**Mytilus galloprovincialis MGAL_10B071833 (20S proteasome subunit alpha 1)**

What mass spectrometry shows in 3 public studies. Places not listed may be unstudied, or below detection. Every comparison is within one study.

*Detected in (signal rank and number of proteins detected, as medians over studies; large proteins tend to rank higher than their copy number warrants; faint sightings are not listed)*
oocytes [no. 750 of 2700 (1 study)]
hemocytes [no. 540 of 1100 (1 study)]
gill [no. 1000 of 3600 (1 study)]